== Brassica oleracea A0A0D3DB29 (Alpha-mannosidase) ==

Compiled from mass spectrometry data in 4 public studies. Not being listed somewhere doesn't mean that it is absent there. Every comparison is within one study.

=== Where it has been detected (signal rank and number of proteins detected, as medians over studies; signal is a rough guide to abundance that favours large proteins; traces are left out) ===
- fermented cabbage (microbial community with Brassica oleracea); rank 240 of 1000 (1 study)
- leaf; rank 1400 of 5200 (1 study)

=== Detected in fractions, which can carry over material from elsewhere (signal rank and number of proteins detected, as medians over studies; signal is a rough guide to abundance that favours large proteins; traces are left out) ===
- apoplast, extracellular vesicles; rank 59 of 890 (1 study)
- oral secretion, regurgitant (Pieris brassicae with Brassica oleracea); rank 110 of 480 (1 study)